## COS7 – Protein COS7 in Saccharomyces cerevisiae

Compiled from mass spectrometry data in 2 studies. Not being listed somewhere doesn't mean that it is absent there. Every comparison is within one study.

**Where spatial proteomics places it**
• cytosol (UniProt gives membrane) — yeast cells

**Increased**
• whole-cell homogenate of Saccharomyces cerevisiae (strain SSY122) cells grown in SCD medium; 8 mM DTT (2 h) vs untreated: quantified only in DTT (n=3)
• whole-cell homogenate of Saccharomyces cerevisiae (strain SSY122) cells grown in SCD medium; 2 ug/ml tunicamycin (3 h) vs untreated: quantified only in tunicamycin (n=3)
• vacuoles isolated from Saccharomyces cerevisiae cells; vps1 deletion vs wild type: 3.7-fold (n=3)